== ldcC (Constitutive lysine decarboxylase) in Escherichia coli ==

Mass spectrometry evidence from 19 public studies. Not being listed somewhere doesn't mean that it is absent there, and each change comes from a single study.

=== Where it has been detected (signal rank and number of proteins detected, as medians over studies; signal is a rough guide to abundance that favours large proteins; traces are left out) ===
cultured cells; #1000 of 2400 (12 studies, middle half 840 to 1100)
biofilm; #1400 of 2100 (2 studies, 1200 to 1600)
cultured cells (Escherichia coli with Escherichia virus T7); #1900 of 2700 (1 study)

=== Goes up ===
20S particles vs 30S particles, both in rneΔMTS strain [20S particles from sucrose gradients of Escherichia coli K-12 cells vs 30S ribosomal particles from sucrose gradients of Escherichia coli K-12 cells]: 3.3x (n=3)

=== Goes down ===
editing-deficient IleRS vs wild-type IleRS, both with clpB deletion and norvaline added [Escherichia coli K-12 cells]: 1.6x (n=4)
norvaline added vs no addition, editing-deficient IleRS with clpB deletion [Escherichia coli K-12 cells]: 1.8x (n=4)
valine added vs no addition, editing-deficient IleRS [Escherichia coli K-12 cells]: 1.5x (n=4)
norvaline added vs no addition, editing-deficient IleRS [Escherichia coli K-12 cells]: 1.8x (n=4)
hfq deletion vs wild type [Escherichia coli K-12 MG1655 cells grown in Gutnick minimal medium and nitrogen-starved for 24 h]: 2.5x (n=3)
tusA deletion vs wild type [Escherichia coli BW25113 cells grown anaerobically in LB with nitrate]: 2.1x (n=3)
mnmA deletion vs wild type [Escherichia coli BW25113 cells grown anaerobically in LB with nitrate]: 1.6x (n=3)
evolved K4Me2 vs K4e parental strain, during mevalonate production [engineered formatotrophic Escherichia coli K4 strains carrying the mevalonate pathway plasmid]: 4.6x (n=4)

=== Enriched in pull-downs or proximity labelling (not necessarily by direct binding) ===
PL4 probe enrichment vs DMSO [probe-labelled proteins enriched from live Escherichia coli K12 ΔpdxJ cells]: 44x (n=3)
PL5 probe enrichment vs DMSO [probe-labelled proteins enriched from live Escherichia coli K12 ΔpdxJ cells]: 56x (n=3)
PL6 probe enrichment vs DMSO [probe-labelled proteins enriched from live Escherichia coli K12 ΔpdxJ cells]: 5.7x (n=3)
PL7 probe enrichment vs DMSO [probe-labelled proteins enriched from live Escherichia coli K12 ΔpdxJ cells]: 34x (n=3); this study has 2 more such comparisons